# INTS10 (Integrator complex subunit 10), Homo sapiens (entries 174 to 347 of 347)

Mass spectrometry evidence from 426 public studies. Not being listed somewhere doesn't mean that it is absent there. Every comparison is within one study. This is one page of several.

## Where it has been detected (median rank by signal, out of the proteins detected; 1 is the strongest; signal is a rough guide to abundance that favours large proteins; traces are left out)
cerebral organoids — no. 4100 of 7500 (3 studies, 3300 to 4500)
pericytes (Homo sapiens with Human immunodeficiency virus 1 with Severe acute respiratory syndrome coronavirus 2) — no. 3800 of 6500 (1 study)
giant cell tumor of bone cells — no. 4000 of 7000 (1 study)
Mast97 cells — no. 4400 of 8700 (1 study)
lung — no. 4700 of 9800 (2 studies)
neutrophils — no. 3400 of 5000 (1 study)
MCF7 and T47D cells — no. 4100 of 7400 (1 study)
A431 cells — no. 4200 of 8000 (2 studies, 3000 to 5400)
SK-MEL-2 cells — no. 3800 of 6600 (1 study)
RKO cells — no. 4000 of 7000 (5 studies, 3600 to 4200)
iPSC-derived endothelial cells — no. 3900 of 6700 (1 study)
CD34+ hematopoietic stem/progenitor cells — no. 4000 of 7000 (1 study)
SCaBER cells — no. 3500 of 5400 (1 study)
MDA-MB-468 cells — no. 3900 of 6700 (3 studies, 2100 to 4900)
MAST109 cells — no. 4500 of 8700 (1 study)
dentate gyrus — no. 3300 of 4900 (1 study)
SNU-423 cells — no. 3900 of 6600 (1 study)
lung adenocarcinoma cells — no. 4000 of 7100 (2 studies, 2200 to 5900)
fibroblasts (Homo sapiens with Human betaherpesvirus 5) — no. 4000 of 6900 (1 study)
THP-1 cells — no. 3700 of 6000 (7 studies, 2300 to 4500)
JeKo-1 cells — no. 3600 of 5500 (1 study)
T-REx-293 cells — no. 4600 of 8900 (1 study)
osteosarcoma cells — no. 4100 of 7100 (1 study)
LS174T cells — no. 3800 of 6000 (1 study)
NB4 cells — no. 3800 of 6000 (1 study)
mesangial cells — no. 4100 of 6800 (1 study)
pericytes (Homo sapiens with Severe acute respiratory syndrome coronavirus 2) — no. 4000 of 6500 (1 study)
ovarian tumor — no. 4500 of 8100 (2 studies, 4200 to 4700)
HT-29 cells — no. 4700 of 9100 (3 studies, 4400 to 4900)
bone marrow mesenchymal stem cells — no. 4200 of 7100 (1 study)
kidney tubular epithelial cells — no. 4700 of 9200 (1 study)
HaCaT cells (Homo sapiens with Human alphaherpesvirus 1) — no. 3800 of 5800 (1 study)
IGROV1 cells — no. 3600 of 5200 (1 study)
GP2d cells — no. 3900 of 6200 (1 study)
Calu-3 cells (Homo sapiens with Severe acute respiratory syndrome coronavirus 2) — no. 4300 of 7400 (3 studies, 1600 to 4700)
MFM223 and MDA-MB-231 cells — no. 4100 of 6900 (1 study)
CD8+ CAR-T cells — no. 4000 of 6400 (1 study)
HepG2 cells — no. 4500 of 8000 (10 studies, middle half 3600 to 4800)
RCC4 cells — no. 4000 of 6300 (1 study)
iPSC-derived dopaminergic neurons — no. 4700 of 8800 (1 study)
ME-1 cells — no. 3800 of 5800 (1 study)
gastric cancer cell lines — no. 4300 of 7500 (1 study)
RC-K8 cells — no. 4400 of 7800 (1 study)
OVCAR-3 cells — no. 4700 of 8700 (2 studies, 3600 to 5800)
prostate cancer cells — no. 4600 of 8400 (2 studies, 4500 to 4700)
HFFF-TERT fibroblasts (Homo sapiens with Human betaherpesvirus 5) — no. 4000 of 6200 (1 study)
embryoid bodies — no. 4300 of 7200 (1 study)
Huh7 cells — no. 4400 of 7500 (8 studies, middle half 4000 to 4800)
organotypic epidermis — no. 4200 of 6700 (1 study)
H441 cells — no. 4500 of 7700 (2 studies, 4400 to 4600)
foreskin fibroblasts — no. 4800 of 9000 (1 study)
Caco-2 cells (Homo sapiens with Severe acute respiratory syndrome coronavirus 2) — no. 4400 of 7400 (1 study)
THP-1 macrophages (Homo sapiens with Vaccinia virus) — no. 4400 of 7200 (1 study)
fibroblasts (Homo sapiens with human cytomegalovirus) — no. 4200 of 6600 (1 study)
OVCAR-8 cells — no. 4000 of 6000 (1 study)
EOL-1 cells — no. 3900 of 5900 (1 study)
EBC-1 cells — no. 4300 of 7100 (1 study)
HAP1 cells — no. 4400 of 7200 (7 studies, 3200 to 5100)
HaCaT cells — no. 4800 of 8400 (3 studies, 3800 to 4900)
Huh7 cells (Homo sapiens with Severe acute respiratory syndrome coronavirus 2) — no. 4500 of 7600 (1 study)
A549 cells — no. 4500 of 7400 (15 studies, middle half 4100 to 4800)
KM12C cells — no. 4300 of 6800 (1 study)
IMR-90 cells — no. 4500 of 7500 (1 study)
telencephalic organoids — no. 4000 of 5900 (1 study)
PL-21 cells — no. 4000 of 5700 (1 study)
synovial membrane — no. 4400 of 7000 (1 study)
osteoblasts — no. 4500 of 7100 (1 study)
GAMG cells — no. 4400 of 7000 (2 studies)
OCI-AML2 cells — no. 4100 of 6100 (1 study)
293T cells (Homo sapiens with Severe acute respiratory syndrome coronavirus 2) — no. 4600 of 7600 (1 study)
293T cells — no. 4700 of 7600 (1 study)
SET-2 cells — no. 4100 of 5900 (1 study)
umbilical vein endothelial cells — no. 4300 of 6500 (1 study)
iPSC-derived astrocytes — no. 4500 of 6900 (2 studies)
2-cell embryo — no. 4200 of 6100 (1 study)
MOLT-4 cells — no. 4300 of 6100 (1 study)
A549-ACE2 cells (Homo sapiens with Severe acute respiratory syndrome coronavirus 2) — no. 4300 of 6300 (1 study)
colon organoids — no. 4700 of 7500 (1 study)
AsPC-1 cells — no. 4500 of 6700 (1 study)
head and neck squamous cell carcinoma tumor — no. 5200 of 9200 (1 study)
NCI-H1975 cells — no. 4900 of 7900 (1 study)
LPS141 cells — no. 4500 of 6600 (1 study)
A549-ACE2 cells — no. 4400 of 6300 (1 study)
cancer cell lines — no. 4700 of 7300 (1 study)
placenta barrier model — no. 4600 of 7000 (1 study)
HMy2.C1R cells — no. 4900 of 7700 (1 study)
LNCaP AI cells — no. 4500 of 6700 (1 study)
WM239A cells — no. 4700 of 7200 (1 study)
urothelial cells — no. 4800 of 7500 (1 study)
PANC-1 cells — no. 5000 of 8200 (2 studies, 4500 to 5500)
BLM cells — no. 4900 of 7700 (1 study)
urothelial cells (Homo sapiens with BK polyomavirus) — no. 4800 of 7500 (1 study)
cultured cancer cells — no. 5100 of 8300 (1 study)
patient-derived tumoroids — no. 4600 of 6600 (1 study)
cholangiocytes — no. 4900 of 7500 (1 study)
iPSC-derived astrocytes (Homo sapiens with JC polyomavirus) — no. 4900 of 7600 (1 study)
liver sinusoidal endothelial cells — no. 4700 of 6800 (1 study)
hESC-derived organoids — no. 4800 of 7200 (1 study)
ARPE-19 cells — no. 5200 of 8300 (1 study)
SK-MEL-147 cells — no. 5100 of 8000 (1 study)
OECM-1 cells — no. 4600 of 6700 (1 study)
GSC456 glioblastoma stem cells — no. 4800 of 7000 (1 study)
HMC3 cells — no. 5100 of 8100 (2 studies, 5000 to 5300)
DAOY cells — no. 4800 of 7000 (1 study)
colorectal tumor — no. 5800 of 10000 (1 study)
renal proximal tubular epithelial cells (Homo sapiens with BK polyomavirus) — no. 5100 of 7500 (1 study)
fibroblasts (Homo sapiens with Murine respirovirus) — no. 5100 of 7300 (1 study)
hTERT RPE-1 cells — no. 5300 of 7800 (2 studies, 4900 to 5700)
renal proximal tubular epithelial cells — no. 5200 of 7500 (1 study)
iPSC-derived retinal pigment epithelium — no. 5300 of 7600 (1 study)

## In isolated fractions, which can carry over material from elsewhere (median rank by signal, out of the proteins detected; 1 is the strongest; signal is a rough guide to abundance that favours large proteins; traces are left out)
HEK293 cells, polysome fractions 9-10 — no. 610 of 2900 (1 study)
HEK293 cells, chromatin — no. 790 of 4500 (1 study)
HCT116 cells, nucleus — no. 910 of 3500 (2 studies, 590 to 1200)
SU-DHL-5 cells, chromatin — no. 980 of 3400 (1 study)

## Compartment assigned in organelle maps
nucleus — U2OS cells, NCI-H1568 cells, NCI-H1975 cells, Flp-In 293 cells, HEK293 cells, iNeurons

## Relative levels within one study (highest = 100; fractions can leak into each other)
fractions of neural stem cells: nucleus 100, whole 35, cytosol 22

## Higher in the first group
human 22Rv1 prostate cancer cells vs human RWPE-1 benign prostate epithelial cells | 22Rv1 prostate cancer cells vs benign RWPE-1 cells, both in MEM | 1.5× (n=3)
surgically resected breast tissue from patients with triple-negative breast cancer | triple-negative breast tumor vs matched adjacent non-tumor tissue | 1.6× (n=9)
crude chromatin fraction of human HEK293 cells | heat shock vs control | 2.6× (n=3)
human HFF-1 foreskin fibroblasts | HCMV infection (48 h) vs mock, in wild-type cells | 1.6× (n=4)
human induced pluripotent stem cells 201B7 vs human dermal fibroblasts HDF1388 in culture | iPSC 201B7 vs parental dermal fibroblasts | 1.8× (n=3)
laser-microdissected inner epidermis (excluding stratum corneum) of human skin biopsies | lesional psoriasis skin vs healthy control skin | 2.2× (n=8)
human KOLF2.1J iPSCs differentiated into neurons in culture | day 7 of neuronal differentiation vs undifferentiated iPSCs | 3× (n=5)
human KOLF2.1J iPSCs differentiated into neurons in culture | day 10 of neuronal differentiation vs undifferentiated iPSCs | 4.6× (n=5)
human KOLF2.1J iPSCs differentiated into neurons in culture | day 14 of neuronal differentiation vs undifferentiated iPSCs | 16× (n=5)
human KOLF2.1J iPSCs differentiated into neurons in culture | day 21 of neuronal differentiation vs undifferentiated iPSCs | 7.5× (n=5)
human KOLF2.1J iPSCs differentiated into neurons in culture | day 28 of neuronal differentiation vs undifferentiated iPSCs | 15× (n=5)
human Ff-I01 iPSCs differentiated into hepatocyte-like cells in 2D culture | day 7 of differentiation vs day 0 iPSCs | 1.5× (n=3)
human Ff-I01 iPSCs differentiated into hepatocyte-like cells in 2D culture | day 9 of differentiation vs day 0 iPSCs | 1.4× (n=3)
human PaTu-8902 pancreatic cancer cells | 5 uM brequinar (7 days) vs DMSO | 1.3× (n=3)
human SH-SY5Y neuroblastoma cells | differentiated vs undifferentiated, wild type | 2.4× (n=3)
human WaGa Merkel cell carcinoma cells | TA shRNA knockdown vs no knockdown, both with doxycycline for 9 days | 1.5× (n=3)
human WaGa Merkel cell carcinoma cells | TA shRNA knockdown vs wild type (10 days) | 1.5× (n=3)

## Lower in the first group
proliferative early-passage human IMR90 lung fibroblasts | DMAG-17 (3 days) vs untreated | 1.9× (n=3)
human ReNcell neural stem cells differentiated into neurons | day 8 vs day 0 of neuronal induction, 2D culture | 1.5× (n=2)
human ReNcell neural stem cells differentiated into neurons | day 18 vs day 0 of neuronal induction, 2D culture | 1.6× (n=2)
human WI-38 fibroblast cells | aging vs control | 2×

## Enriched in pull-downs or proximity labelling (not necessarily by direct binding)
streptavidin pull-downs of biotinylated proteins from human A375 melanoma cells expressing TurboID-HMGB2 vs streptavidin pull-downs of biotinylated proteins from human A375 melanoma cells expressing nuclear-localized TurboID | TurboID-HMGB2 pull-down vs nuclear-localized TurboID control | 2.8× (n=3)
streptavidin pull-downs of BN2-labeled proteins from human cells with doxycycline-inducible APEX2-ILK | APEX2-ILK induced vs not induced | 2.5× (n=3)
tandem affinity purifications from human HEK Flp-In cells | INTS10 pull-down vs GFP control | 810× (n=4)
tandem affinity purifications from human HEK Flp-In cells | INTS13 C-terminal deletion pull-down vs GFP control, glucose starvation | 6000× (n=4)
tandem affinity purifications from human HEK Flp-In cells | INTS13 C-terminal deletion pull-down vs GFP control, EGF stimulation | 330× (n=4)
tandem affinity purifications from human HEK Flp-In cells | INTS13 C-terminal deletion pull-down vs GFP control, heat stress | 14000× (n=4)
anti-IgG, anti-CXXC1 and anti-SETD1 immunoprecipitations from human multiple myeloma cells | CXXC1 pull-down vs IgG control | quantified only in CXXC1 IP (n=4)
streptavidin pull-downs of biotinylated proteins from human RKO cells expressing TurboID-TRIM52 vs streptavidin pull-downs of biotinylated proteins from human RKO cells expressing TurboID-EGFP | TurboID-TRIM52 pull-down vs TurboID-EGFP pull-down, both with epoxomicin | 5.1× (n=3)
anti-HA pull-downs of the chromatin fraction from human U2OS SPT6-AID cells | HA-RPB3 pull-down vs untagged control pull-down | quantified only in HA-RPB3 control (n=3)
anti-GFP nanobody pull-downs from nuclear extracts of human U2OS cells | YFP-PML pull-down vs wild-type control pull-down, both untreated | 2.1× (n=4)
streptavidin pull-downs from human U2OS cells expressing myc-BirA* constructs | myc-BirA*-TLE1 proximity labelling vs myc-BirA* alone | quantified only in TLE1 bait (n=2)
streptavidin pull-downs from human U2OS cells expressing myc-BirA* constructs | myc-BirA*-TLE3 proximity labelling vs myc-BirA* alone | quantified only in TLE3 bait (n=2)

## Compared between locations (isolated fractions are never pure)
Homo sapiens blood plasma | extracellular vesicles vs neat plasma | 2× higher (n=2, technical repeats)
Homo sapiens CD4+ T cells | nucleus vs cytosol, resting cells | 5.7× higher (n=3)
Homo sapiens foreskin fibroblasts | nuclear vs cytoplasmic fraction, mock-infected | quantified only in Nucleus mock (n=3)
Homo sapiens HEK293F cells | nuclear fraction vs cytoplasmic fraction | quantified only in nucleus input (n=4)
Homo sapiens | HLE cells vs PH5CH hepatocytes | 1.5× lower (n=3)
Homo sapiens | HUVECs vs iPSCs | 2.4× lower (n=3)
human neural stem cells | nucleus vs whole cell input | 2.5× higher (n=4)
human neural stem cells | nucleus vs cytosol | 4.3× higher (n=4)

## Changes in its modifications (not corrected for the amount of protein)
S231 phosphorylation (Q9NVR2): human cardiac myocytes (HCM) in culture | 10% serum (10 min) vs untreated | 2.1× higher (n=4)
S231 phosphorylation (Q9NVR2): FACS-sorted erythroid cells from in vitro differentiation of human CD34+ hematopoietic stem and progenitor cells | orthochromatic stage vs polychromatophilic stage | 2.1× lower (n=4)
S231 phosphorylation (Q9NVR2): human NCI-H358 lung cancer cells | MRTX1257 (24 h) vs DMSO | 1.5× lower (n=4)
S231 phosphorylation (Q9NVR2): human NCI-H358 lung cancer cells | MRTX1257 (72 h) vs DMSO | 1.4× higher (n=4)
S231 phosphorylation (Q9NVR2): human iPSC-derived alveolar epithelial type 2 cells carrying doxycycline-inducible KRAS G12D | doxycycline-induced KRAS G12D vs vehicle | 1.3× higher (n=4)
S231 phosphorylation (Q9NVR2): human skin-derived mast cells cultured from skin | SCF (8 min) vs untreated | 3× higher (n=3)
S231 phosphorylation (Q9NVR2): human skin-derived mast cells cultured from skin | SCF (30 min) vs untreated | 6.3× higher (n=3)
S231 phosphorylation (Q9NVR2): human skin-derived mast cells cultured from foreskin tissue | SCF (8 min) vs untreated | 4.7× higher (n=3)
S231 phosphorylation (Q9NVR2): human skin-derived mast cells cultured from foreskin tissue | SCF (30 min) vs untreated | 6.3× higher (n=3)
S233 phosphorylation (Q9NVR2): human RPE1 epithelial cells | DYRK1B-SFB overexpression (doxycycline, 36 h) vs DYRK1B control line | 1.7× lower (n=2)
S381 phosphorylation (Q9NVR2): human PANC-1 pancreatic carcinoma cells | vvDD-IL2 vaccinia virus infection vs mock | 1.3× higher (n=4)
S382 phosphorylation (Q9NVR2): human BL-2 Burkitt lymphoma cells | 30 min anti-IgM stimulation vs unstimulated, both with DMSO solvent | 1.5× lower (n=2)
S382 phosphorylation (Q9NVR2): human NCI-H358 lung cancer cells | MRTX1257 (24 h) vs DMSO | 1.3× higher (n=4)
S388 phosphorylation (Q9NVR2): human BL-2 Burkitt lymphoma cells | 30 min anti-IgM stimulation vs unstimulated, both with DMSO solvent | 2× lower (n=2)
S388 phosphorylation (Q9NVR2): human PANC-1 pancreatic carcinoma cells | vvDD-IL2 vaccinia virus infection vs mock | 1.3× higher (n=4)
S388 phosphorylation (Q9NVR2): human pancreatic ductal adenocarcinoma cells | copanlisib plus subasumstat (24 h) vs vehicle control (24 h) | 1.7× higher (n=3)
T379 phosphorylation (Q9NVR2): human BL-2 Burkitt lymphoma cells | 30 min anti-IgM stimulation vs unstimulated, both with DMSO solvent | 2× lower (n=2)